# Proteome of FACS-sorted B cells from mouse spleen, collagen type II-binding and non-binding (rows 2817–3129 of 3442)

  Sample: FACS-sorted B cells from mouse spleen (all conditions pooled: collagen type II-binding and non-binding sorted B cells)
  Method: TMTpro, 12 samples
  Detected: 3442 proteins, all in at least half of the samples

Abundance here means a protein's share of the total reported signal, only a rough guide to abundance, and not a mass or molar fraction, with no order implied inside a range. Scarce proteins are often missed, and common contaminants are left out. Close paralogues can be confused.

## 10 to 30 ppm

  Aarsd1
  Abat
  Abhd12
  Acad10
  Ankrd13a
  Apoo
  Arfgef1
  Arih2
  Arl14ep
  Arl2bp
  Aspscr1
  Atad2b
  Atf7ip
  Avl9
  Bag4
  Bicra
  Bid
  Blk
  Blnk
  Brat1
  Brd8
  Bud13
  Bud23
  Carmil2
  Cbl
  Ccdc167
  Ccdc88c
  Ccdc93
  Cdk1
  Cdk12
  Cdyl2
  Chid1
  Chkb
  Cisd1
  Clasp1
  Clec2d
  Cnot10
  Cox20
  Crat
  Crebbp
  Cstf2t
  Ctu2
  Cutc
  Cwc22
  Cyld
  Cyp2f2
  Dcaf7
  Ddx54
  Decr2
  Dhx58
  Dhx8
  Dnajc10
  Dtx3l
  Dut
  Eif1ax/Eif1a
  Eif2b2
  Eif2b4
  Eif2d
  Eif3j1/Eif3j2
  Eif4enif1
  Elac2
  Emc1
  Emc2
  Epn1
  Eps15
  Ercc3
  Ergic1
  Erlin1
  Esf1
  Fam20b
  Fbxo4
  Fchsd2
  Fcrl5
  Fhod1
  Flot2
  Fubp3
  G3bp2
  Gbp7
  Gclc
  Gdpgp1
  Gfm1
  Gfus
  Gmip
  Gmppa
  Golga3
  Golga4
  Gphn
  Gpn1
  Grap2
  Gsr
  Gstt2
  Gtf2a1
  Gtf2e1
  Gtf3c1
  H6pd
  Helb
  Hk2
  Hsd17b7
  Ibtk
  Idi1
  Ifit2
  Igf2r
  Ikbkg
  Ing4
  Ipo7
  Jade2
  Kdm2a
  L2hgdh
  Lig1
  Lig3
  Lonp2
  Lpcat1
  Lrpap1
  Lrrc8c
  Lsm12
  Lztfl1
  Map2k7
  Mbd3
  Mcm3ap
  Mcrip1
  Mdc1
  Med1
  Med17
  Men1
  Mepce
  Metap1
  Mllt1
  Morf4l2
  Mpg
  Mpst
  Mre11
  Mrpl28
  Mrpl46
  Mrps7
  Mtch2
  Mtss1
  Myo1b/Myo1a
  Naa35
  Nadk2
  Nbas
  Ndufs8
  Nedd4
  Nelfcd
  Nfatc2
  Nfkbie
  Nob1
  Nol10
  Nrf1
  Nsd3
  Nt5c3b
  Nudt5
  Nup37
  Pafah1b3
  Papola
  Pcnp
  Pde12
  Pdpk1
  Pex14
  Pfdn4
  Pfkfb3
  Pias4
  Pin1
  Pip4k2c
  Plaur
  Plekhf2
  Plekho1
  Plod2
  Pole3
  Polr1a
  Polr2d
  Ppil3
  Ppm1b
  Pqbp1
  Prodh2
  Prpf39
  Psmd10
  Ptprj
  Pum2/Pum1
  Q6PIU9 Uncharacterized protein FLJ45252 homolog
  Q8VE95 UPF0598 protein C8orf82 homolog
  Q9CRC3 UPF0235 protein C15orf40 homolog
  Rab5a
  Rab5b
  Rabgef1
  Rad9a
  Ranbp10
  Rb1cc1
  Rbck1
  Rbm19
  Rbm27
  Rbm33
  Rbm34
  Rbx1
  Retreg3
  Rgs14
  Rnaseh2c
  Rnf14
  Rnf2
  Rnpep
  Rprd1a
  Rtf2
  Rtn4ip1
  Saal1
  Scly
  Scyl1
  Sdad1
  Sec24c
  Senp1
  Sephs1
  Setd3
  Setdb2
  Sfxn2
  Slc12a6/Slc12a5
  Slc27a4
  Slc28a2/Slc28a1
  Smad2/Smad3/Smad9
  Smpd4
  Snx27
  Spice1
  Sra1
  Srp9
  Srpra
  Ssna1
  Stam2
  Stat2
  Stim2
  Stn1
  Tamm41
  Taok3
  Tbcc
  Tbcd
  Tbpl1
  Tbrg4
  Terf1
  Terf2
  Thoc6
  Timm10b
  Timm17b
  Timm8a1/Timm8a2
  Tmem168
  Tmem230
  Tmf1
  Tmt1b
  Trappc11
  Trmt1l
  Ttc38
  Ubxn6
  Ufsp2
  Unc119b
  Unc45a
  Urb2
  Vps18
  Vps33b
  Vps36
  Vps52
  Vti1a
  Washc5
  Wdr44
  Wdr55
  Wdr91
  Xpo5
  Yju2/Specc1
  Yme1l1
  Zbtb7a
  Zmym2
  Znf592
  Znf593

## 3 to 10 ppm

  Acat2
  Acsm1
  Ago1/Ago4
  Becn1
  Bet1
  Casp3
  Chd1
  Ctnnb1
  Ddx49
  Dgkz
  Dhx37
  Frmd8
  Gosr2
  Ints1
  Ints4
  Jmjd1c
  Jpt2
  Mrpl47
  Mtmr3
  Ncapg
  Ndufaf2
  Noc3l
  Papss1
  Pea15
  Pias1
  Ppip5k2
  Ppp2r5a
  Rap2c/Rap2a
  Rnps1
  Rpusd3
  Setd1a
  Sf3b5
  Slk
  Spout1
  Suox
  Thumpd2
  Tk2
  Trabd
  Trafd1
  Uimc1
  Usp15
  Wdr26
  Zc3h12a
  Zfand2b
  Zhx2
  Zpr1